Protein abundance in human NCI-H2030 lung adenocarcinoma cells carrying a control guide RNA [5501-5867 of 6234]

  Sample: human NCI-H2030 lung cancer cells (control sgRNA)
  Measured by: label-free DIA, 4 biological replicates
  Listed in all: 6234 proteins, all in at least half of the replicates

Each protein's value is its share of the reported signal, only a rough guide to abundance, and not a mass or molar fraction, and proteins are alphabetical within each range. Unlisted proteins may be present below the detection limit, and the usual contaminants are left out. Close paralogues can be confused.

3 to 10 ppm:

| gene name | protein |
| --- | --- |
| ABCA3 | Phospholipid-transporting ATPase ABCA3 |
| ABCD4 | Lysosomal cobalamin transporter ABCD4 |
| ABL1 | Tyrosine-protein kinase ABL1 |
| ABL2 | Tyrosine-protein kinase ABL2 |
| ABTB2 | Ankyrin repeat and BTB/POZ domain-containing protein 2 |
| ACTR8 | Actin-related protein 8 |
| ADAT1 | tRNA-specific adenosine deaminase 1 |
| ADISSP | Adipose-secreted signaling protein |
| AFG1L | AFG1-like ATPase |
| AFTPH | Aftiphilin |
| AIG1 | Androgen-induced gene 1 protein |
| ALDH3B1 | Aldehyde dehydrogenase family 3 member B1 |
| ALKBH1 | Nucleic acid dioxygenase ALKBH1 |
| AMDHD1 | Probable imidazolonepropionase |
| ANGPTL4 | Angiopoietin-related protein 4 |
| ANK2/ANK3 | Ankyrin-2 |
| ANKRD16 | Ankyrin repeat domain-containing protein 16 |
| ANO8 | Anoctamin-8 |
| AP5B1 | AP-5 complex subunit beta-1 |
| APC | Adenomatous polyposis coli protein |
| ARID3A | AT-rich interactive domain-containing protein 3A |
| ARL5B/ARL5A | ADP-ribosylation factor-like protein 5B |
| ARRDC1 | Arrestin domain-containing protein 1 |
| ARV1 | Protein ARV1 |
| ATF2 | Cyclic AMP-dependent transcription factor ATF-2 |
| ATF7 | Cyclic AMP-dependent transcription factor ATF-7 |
| ATG12 | Ubiquitin-like protein ATG12 |
| ATG2A | Autophagy-related protein 2 homolog A |
| ATN1 | Atrophin-1 |
| ATP7A | Copper-transporting ATPase 1 |
| ATP8B2 | Phospholipid-transporting ATPase ID |
| ATRN | Attractin |
| AZI2 | 5-azacytidine-induced protein 2 |
| B3GALT6 | Beta-1,3-galactosyltransferase 6 |
| BANP | Protein BANP |
| BAP1 | Ubiquitin carboxyl-terminal hydrolase BAP1 |
| BARGIN/SH3BP1 | Bargin |
| BCAS3 | BCAS3 microtubule associated cell migration factor |
| BCL9L | B-cell CLL/lymphoma 9-like protein |
| BPTF | Nucleosome-remodeling factor subunit BPTF |
| BRI3 | Membrane protein BRI3 |
| BRMS1 | Breast cancer metastasis-suppressor 1 |
| BTBD2 | BTB/POZ domain-containing protein 2 |
| C1GALT1 | Glycoprotein-N-acetylgalactosamine 3-beta-galactosyltransferase 1 |
| CACNA2D2 | Voltage-dependent calcium channel subunit alpha-2/delta-2 |
| CALCOCO1 | Calcium-binding and coiled-coil domain-containing protein 1 |
| CALCRL | Calcitonin gene-related peptide type 1 receptor |
| CARNMT1 | Carnosine N-methyltransferase |
| CASC3 | Protein CASC3 |
| CASP7 | Caspase-7 |
| CCNB2 | G2/mitotic-specific cyclin-B2 |
| CD109 | CD109 antigen |
| CDCA5 | Sororin |
| CDCP1 | CUB domain-containing protein 1 |
| CDYL | Chromodomain Y-like protein |
| CENATAC | Centrosomal AT-AC splicing factor |
| CENPF | Centromere protein F |
| CENPK | Centromere protein K |
| CEP250 | Centrosome-associated protein CEP250 |
| CEPT1 | Choline/ethanolaminephosphotransferase 1 |
| CHEK1 | Serine/threonine-protein kinase Chk1 |
| CLCN3 | H(+)/Cl(-) exchange transporter 3 |
| CLCNKB | Chloride channel protein ClC-Kb |
| CLDND1 | Claudin domain-containing protein 1 |
| CLN6 | Ceroid-lipofuscinosis neuronal protein 6 |
| CMC1 | COX assembly mitochondrial protein homolog |
| COL10A1 | Collagen alpha-1(X) chain |
| CRACD | Capping protein-inhibiting regulator of actin dynamics |
| CREBBP | CREB-binding protein |
| CRIM1 | Cysteine-rich motor neuron 1 protein |
| CSGALNACT2 | Chondroitin sulfate N-acetylgalactosaminyltransferase 2 |
| CSNK1G3 | Casein kinase I isoform gamma-3 |
| CYB561D2 | Transmembrane reductase CYB561D2 |
| DENND4A | C-myc promoter-binding protein |
| DHDDS | Dehydrodolichyl diphosphate synthase complex subunit DHDDS |
| DIP2A | Disco-interacting protein 2 homolog A |
| DLC1 | Rho GTPase-activating protein 7 |
| DNAH6 | Dynein axonemal heavy chain 6 |
| DNAJB14 | DnaJ homolog subfamily B member 14 |
| DNASE1L1 | Deoxyribonuclease-1-like 1 |
| DOK1 | Docking protein 1 |
| EDEM2 | ER degradation-enhancing alpha-mannosidase-like protein 2 |
| EEIG2 | EEIG family member 2 |
| EIF4ENIF1 | Eukaryotic translation initiation factor 4E transporter |
| ELP6 | Elongator complex protein 6 |
| ENTPD5 | Nucleoside diphosphate phosphatase ENTPD5 |
| ERBB2 | Receptor tyrosine-protein kinase erbB-2 |
| ERCC6 | DNA excision repair protein ERCC-6 |
| ERICH1 | Glutamate-rich protein 1 |
| ERO1B | ERO1-like protein beta |
| FADD | FAS-associated death domain protein |
| FAIM | Fas apoptotic inhibitory molecule 1 |
| FAM185A | Protein FAM185A |
| FAM210B | Protein FAM210B, mitochondrial |
| FAM234B | Protein FAM234B |
| FBXO38 | F-box only protein 38 |
| FBXO4 | F-box only protein 4 |
| FCSK | L-fucose kinase |
| FPGT | Fucose-1-phosphate guanylyltransferase |
| FRMD8 | FERM domain-containing protein 8 |
| FSTL3 | Follistatin-related protein 3 |
| G6PC3 | Glucose-6-phosphatase 3 |
| GALNT1 | Polypeptide N-acetylgalactosaminyltransferase 1 |
| GEMIN8 | Gem-associated protein 8 |
| GGA3 | ADP-ribosylation factor-binding protein GGA3 |
| GGNBP2 | Gametogenetin-binding protein 2 |
| GMEB1 | Glucocorticoid modulatory element-binding protein 1 |
| GMEB2 | Glucocorticoid modulatory element-binding protein 2 |
| GNPTAB | N-acetylglucosamine-1-phosphotransferase subunits alpha/beta |
| GPAM | Glycerol-3-phosphate acyltransferase 1, mitochondrial |
| GPAT4 | Glycerol-3-phosphate acyltransferase 4 |
| GPR37 | Prosaposin receptor GPR37 |
| GPSM1 | G-protein-signaling modulator 1 |
| GRAMD4 | GRAM domain-containing protein 4 |
| GSTM4 | Glutathione S-transferase Mu 4 |
| GTSE1 | G2 and S phase-expressed protein 1 |
| H2BC3 | Histone H2B type 1-B |
| HAUS1 | HAUS augmin-like complex subunit 1 |
| HAUS5 | HAUS augmin-like complex subunit 5 |
| HDAC9 | Histone deacetylase 9 |
| HELB | DNA helicase B |
| HELZ | Probable helicase with zinc finger domain |
| HERPUD1 | Homocysteine-responsive endoplasmic reticulum-resident ubiquitin-like domain member 1 protein |
| HIP1R | Huntingtin-interacting protein 1-related protein |
| HMG20B | SWI/SNF-related matrix-associated actin-dependent regulator of chromatin subfamily E member 1-related |
| HMGN3 | High mobility group nucleosome-binding domain-containing protein 3 |
| HOMER1 | Homer protein homolog 1 |
| HSCB | Iron-sulfur cluster co-chaperone protein HscB |
| HSD3B7 | 3 beta-hydroxysteroid dehydrogenase type 7 |
| IDUA | Alpha-L-iduronidase |
| IFT88 | Intraflagellar transport protein 88 homolog |
| IMPACT | Protein IMPACT |
| ING1 | Inhibitor of growth protein 1 |
| INTS9 | Integrator complex subunit 9 |
| IPO8 | Importin-8 |
| ITFG2 | KICSTOR complex protein ITFG2 |
| ITGB3 | Integrin beta-3 |
| ITM2C | Integral membrane protein 2C |
| ITPR2 | Inositol 1,4,5-trisphosphate-gated calcium channel ITPR2 |
| JMY | Junction-mediating and -regulatory protein |
| KANSL3 | KAT8 regulatory NSL complex subunit 3 |
| KATNAL1 | Katanin p60 ATPase-containing subunit A-like 1 |
| KCNMA1 | Calcium-activated potassium channel subunit alpha-1 |
| KCTD10 | BTB/POZ domain-containing adapter for CUL3-mediated RhoA degradation protein 3 |
| KCTD6 | BTB/POZ domain-containing protein KCTD6 |
| KDM4B | Lysine-specific demethylase 4B |
| KIAA0586 | Protein TALPID3 |
| KIF1C | Kinesin-like protein KIF1C |
| KLHL26 | Kelch-like protein 26 |
| KLHL42 | Kelch-like protein 42 |
| KLHL7 | Kelch-like protein 7 |
| KNL1 | Outer kinetochore KNL1 complex subunit KNL1 |
| LAMTOR3 | Ragulator complex protein LAMTOR3 |
| LCMT2 | tRNA wybutosine-synthesizing protein 4 |
| LDB1 | LIM domain-binding protein 1 |
| LMBRD1 | Lysosomal cobalamin transport escort protein LMBD1 |
| LMCD1 | LIM and cysteine-rich domains protein 1 |
| LMF1 | Lipase maturation factor 1 |
| LRCH1 | Leucine-rich repeat and calponin homology domain-containing protein 1 |
| LYZ | Lysozyme C |
| MAN2A2 | Alpha-mannosidase 2x |
| MANBA | Beta-mannosidase |
| MAP3K7 | Mitogen-activated protein kinase kinase kinase 7 |
| MAP4K3 | Mitogen-activated protein kinase kinase kinase kinase 3 |
| MARVELD2 | MARVEL domain-containing protein 2 |
| MBOAT2 | Membrane-bound glycerophospholipid O-acyltransferase 2 |
| MCM10 | Protein MCM10 homolog |
| MED14 | Mediator of RNA polymerase II transcription subunit 14 |
| MED22 | Mediator of RNA polymerase II transcription subunit 22 |
| MELTF | Melanotransferrin |
| METTL8 | tRNA N(3)-cytidine methyltransferase METTL8, mitochondrial |
| MGA | MAX gene-associated protein |
| MGAT4B | Alpha-1,3-mannosyl-glycoprotein 4-beta-N-acetylglucosaminyltransferase B |
| MGAT5 | Alpha-1,6-mannosylglycoprotein 6-beta-N-acetylglucosaminyltransferase A |
| MLLT1 | Protein ENL |
| MLLT10 | Protein AF-10 |
| MMADHC | Cobalamin trafficking protein CblD |
| MND1 | Meiotic nuclear division protein 1 homolog |
| MORF4L1 | Mortality factor 4-like protein 1 |
| MPP1 | 55 kDa erythrocyte membrane protein |
| MRTFA | Myocardin-related transcription factor A |
| MT-ATP6 | ATP synthase F(0) complex subunit a |
| MTFR1 | Mitochondrial fission regulator 1 |
| MTM1 | Myotubularin |
| MTMR10 | Myotubularin-related protein 10 |
| MTMR14 | Phosphatidylinositol-3,5-bisphosphate 3-phosphatase MTMR14 |
| MTSS2 | Protein MTSS 2 |
| MYCBP2 | E3 ubiquitin-protein ligase MYCBP2 |
| NAA38 | N-alpha-acetyltransferase 38, NatC auxiliary subunit |
| NCAM2 | Neural cell adhesion molecule 2 |
| NDRG1 | Protein NDRG1 |
| NEPRO | Nucleolus and neural progenitor protein |
| NEU3 | Sialidase-3 |
| NFATC3 | Nuclear factor of activated T-cells, cytoplasmic 3 |
| NFX1 | Transcriptional repressor NF-X1 |
| NFYA | Nuclear transcription factor Y subunit alpha |
| NHLRC3 | NHL repeat-containing protein 3 |
| NISCH | Nischarin |
| NR0B1 | Nuclear receptor subfamily 0 group B member 1 |
| NR3C1 | Glucocorticoid receptor |
| NRCAM | Neuronal cell adhesion molecule |
| NSD3 | Histone-lysine N-methyltransferase NSD3 |
| NSL1 | Kinetochore-associated protein NSL1 homolog |
| NUDT15 | Nucleotide triphosphate diphosphatase NUDT15 |
| OAS1 | 2'-5'-oligoadenylate synthase 1 |
| OPHN1 | Oligophrenin-1 |
| OPLAH | 5-oxoprolinase |
| OXR1 | Oxidation resistance protein 1 |
| P2RX4 | P2X purinoceptor 4 |
| PAFAH2 | Platelet-activating factor acetylhydrolase 2, cytoplasmic |
| PAGR1 | PAXIP1-associated glutamate-rich protein 1 |
| PCDHGC4/PCDHGB6 | Protocadherin gamma-C4 |
| PDCD2 | Programmed cell death protein 2 |
| PDE4DIP | Myomegalin |
| PDSS2 | All trans-polyprenyl-diphosphate synthase PDSS2 |
| PDZD8 | PDZ domain-containing protein 8 |
| PECR | Peroxisomal trans-2-enoyl-CoA reductase |
| PEDS1 | Plasmanylethanolamine desaturase 1 |
| PHACTR2 | Phosphatase and actin regulator 2 |
| PHF8 | Histone lysine demethylase PHF8 |
| PI4KB | Phosphatidylinositol 4-kinase beta |
| PIGW | Glucosaminyl-phosphatidylinositol-acyltransferase PIGW |
| PKD2 | Polycystin-2 |
| PKNOX1 | Homeobox protein PKNOX1 |
| PLCD3 | 1-phosphatidylinositol 4,5-bisphosphate phosphodiesterase delta-3 |
| PLEKHF2 | Pleckstrin homology domain-containing family F member 2 |
| PLEKHG3 | Pleckstrin homology domain-containing family G member 3 |
| PLXNA1 | Plexin-A1 |
| POLE | DNA polymerase epsilon catalytic subunit A |
| POLR3G | DNA-directed RNA polymerase III subunit RPC7 |
| POLR3H | DNA-directed RNA polymerase III subunit RPC8 |
| POM121C | Nuclear envelope pore membrane protein POM 121C |
| PPP1R13B | Apoptosis-stimulating of p53 protein 1 |
| PROSER2 | Proline and serine-rich protein 2 |
| PRR11 | Proline-rich protein 11 |
| PRR12 | Proline-rich protein 12 |
| PRRT3 | Proline-rich transmembrane protein 3 |
| PSEN2 | Presenilin-2 |
| PTCD2 | Pentatricopeptide repeat-containing protein 2, mitochondrial |
| PTGS2 | Prostaglandin G/H synthase 2 |
| PTPRG | Receptor-type tyrosine-protein phosphatase gamma |
| PTPRM | Receptor-type tyrosine-protein phosphatase mu |
| PTRH1 | Peptidyl-tRNA hydrolase |
| RAB27B | Ras-related protein Rab-27B |
| RAB5IF | GEL complex subunit OPTI |
| RABGAP1L | Rab GTPase-activating protein 1-like, isoform 10 |
| RANBP6 | Ran-binding protein 6 |
| RAP2C | Ras-related protein Rap-2c |
| RASSF7 | Ras association domain-containing protein 7 |
| RECQL4 | ATP-dependent DNA helicase Q4 |
| REPIN1 | DNA-binding protein REPIN1 |
| RETREG2 | Reticulophagy regulator 2 |
| RGPD1/RGPD2 | RANBP2-like and GRIP domain-containing protein 1 |
| RGPD5 | RANBP2-like and GRIP domain-containing protein 5/6 |
| RHOB | Rho-related GTP-binding protein RhoB |
| RHPN2 | Rhophilin-2 |
| RILP | Rab-interacting lysosomal protein |
| RIN2 | Ras and Rab interactor 2 |
| RIPOR1 | Rho family-interacting cell polarization regulator 1 |
| RMDN2 | Regulator of microtubule dynamics protein 2 |
| RNF170 | E3 ubiquitin-protein ligase RNF170 |
| ROGDI | Protein rogdi homolog |
| RP9 | Retinitis pigmentosa 9 protein |
| RSRC1 | Serine/Arginine-related protein 53 |
| RTN2 | Reticulon-2 |
| SDF2 | Stromal cell-derived factor 2 |
| SELENOS | Selenoprotein S |
| SEMA3A | Semaphorin-3A |
| SEMA4C | Semaphorin-4C |
| SETD2 | Histone-lysine N-methyltransferase SETD2 |
| SETX | Probable helicase senataxin |
| SH2B1 | SH2B adapter protein 1 |
| SHFL | Shiftless antiviral inhibitor of ribosomal frameshifting protein |
| SIPA1L2 | Signal-induced proliferation-associated 1-like protein 2 |
| SIX4 | Homeobox protein SIX4 |
| SKA3 | Spindle and kinetochore-associated protein 3 |
| SLC12A7 | Solute carrier family 12 member 7 |
| SLC25A23 | Mitochondrial adenyl nucleotide antiporter SLC25A23 |
| SLC31A1 | High affinity copper uptake protein 1 |
| SLC39A7 | Zinc transporter SLC39A7 |
| SLCO4A1 | Solute carrier organic anion transporter family member 4A1 |
| SMAD5 | Mothers against decapentaplegic homolog 5 |
| SMYD3 | Histone-lysine N-methyltransferase SMYD3 |
| SNCA | Alpha-synuclein |
| SNX13 | Sorting nexin-13 |
| SOCS2 | Suppressor of cytokine signaling 2 |
| SORBS1 | Sorbin and SH3 domain-containing protein 1 |
| SOS2 | Son of sevenless homolog 2 |
| SP100 | Nuclear autoantigen Sp-100 |
| SPICE1 | Spindle and centriole-associated protein 1 |
| SPRY1 | Protein sprouty homolog 1 |
| SPRY2 | Protein sprouty homolog 2 |
| SQLE | Squalene monooxygenase |
| SRSF8 | Serine/arginine-rich splicing factor 8 |
| SSBP4 | Single-stranded DNA-binding protein 4 |
| ST6GALNAC4 | Alpha-N-acetyl-neuraminyl-2,3-beta-galactosyl-1,3-N-acetyl-galactosaminide alpha-2,6-sialyltransferase |
| ST7L | Suppressor of tumorigenicity 7 protein-like |
| STK11IP | Serine/threonine-protein kinase 11-interacting protein |
| STN1 | CST complex subunit STN1 |
| STOM | Stomatin |
| STX2 | Syntaxin-2 |
| SUPT4H1 | Transcription elongation factor SPT4 |
| SURF2 | Surfeit locus protein 2 |
| TADA3 | Transcriptional adapter 3 |
| TAF1/TAF1L | Transcription initiation factor TFIID subunit 1 |
| TAMM41 | Phosphatidate cytidylyltransferase, mitochondrial |
| TAPT1 | Transmembrane anterior posterior transformation protein 1 homolog |
| TAX1BP1 | Tax1-binding protein 1 |
| TECPR1 | Tectonin beta-propeller repeat-containing protein 1 |
| TEX30 | Testis-expressed protein 30 |
| TFDP1 | Transcription factor Dp-1 |
| TGFBRAP1 | Transforming growth factor-beta receptor-associated protein 1 |
| TIPIN | TIMELESS-interacting protein |
| TMEM164 | Transmembrane protein 164 |
| TMEM38B | Trimeric intracellular cation channel type B |
| TMEM39B | Transmembrane protein 39B |
| TMPPE | Transmembrane protein with metallophosphoesterase domain |
| TNFRSF10A | Tumor necrosis factor receptor superfamily member 10A |
| TPCN1 | Two pore channel protein 1 |
| TPRN | Taperin |
| TRAPPC11 | Trafficking protein particle complex subunit 11 |
| TRAPPC14 | Trafficking protein particle complex subunit 14 |
| TRAPPC8 | Trafficking protein particle complex subunit 8 |
| TRIM24 | Transcription intermediary factor 1-alpha |
| TRIM41 | E3 ubiquitin-protein ligase TRIM41 |
| TRMU | Mitochondrial tRNA-specific 2-thiouridylase 1 |
| TRPT1 | tRNA 2'-phosphotransferase 1 |
| TSEN54 | tRNA-splicing endonuclease subunit Sen54 |
| TSPYL2 | Testis-specific Y-encoded-like protein 2 |
| TTC17 | Tetratricopeptide repeat protein 17 |
| TTF1 | Transcription termination factor 1 |
| TUT1 | Speckle targeted PIP5K1A-regulated poly(A) polymerase |
| TYK2 | Non-receptor tyrosine-protein kinase TYK2 |
| UBL3 | Ubiquitin-like protein 3 |
| UHRF2 | E3 ubiquitin-protein ligase UHRF2 |
| UNC93B1 | Protein unc-93 homolog B1 |
| UNK | RING finger protein unkempt homolog |
| UQCC4 | Ubiquinol-cytochrome c reductase complex assembly factor 4 |
| USF2 | Upstream stimulatory factor 2 |
| USP12 | Ubiquitin carboxyl-terminal hydrolase 12 |
| VANGL1 | Vang-like protein 1 |
| VGLL4 | Transcription cofactor vestigial-like protein 4 |
| VPS37B | Vacuolar protein sorting-associated protein 37B |
| VPS72 | Vacuolar protein sorting-associated protein 72 homolog |
| WASHC2C | WASH complex subunit 2C |
| WDR47 | WD repeat-containing protein 47 |
| WRN | Bifunctional 3'-5' exonuclease/ATP-dependent helicase WRN |
| XPR1 | Solute carrier family 53 member 1 |
| YEATS2 | YEATS domain-containing protein 2 |
| ZBTB21 | Zinc finger and BTB domain-containing protein 21 |
| ZBTB7A | Zinc finger and BTB domain-containing protein 7A |
| ZC3H3 | Zinc finger CCCH domain-containing protein 3 |
| ZCCHC17 | Zinc finger CCHC domain-containing protein 17 |
| ZFHX3 | Zinc finger homeobox protein 3 |
| ZFP64 | Zinc finger protein 64 |
| ZFP82/ZNF461/ZFP14/… | Zinc finger protein 82 homolog |
| ZFYVE26 | Zinc finger FYVE domain-containing protein 26 |
| ZFYVE27 | Protrudin |
| ZHX2 | Zinc fingers and homeoboxes protein 2 |
| ZNF273/ZFP2/ZNF397/… | Zinc finger protein 273 |
| ZNF365 | Protein ZNF365 |
| ZNF384 | Zinc finger protein 384 |
| ZNF451 | E3 SUMO-protein ligase ZNF451 |
| ZNF462 | Zinc finger protein 462 |
| ZNF768 | Zinc finger protein 768 |
| ZNG1F/ZNG1C/ZNG1E/… | Zinc-regulated GTPase metalloprotein activator 1F |
| ZSCAN18 | Zinc finger and SCAN domain-containing protein 18 |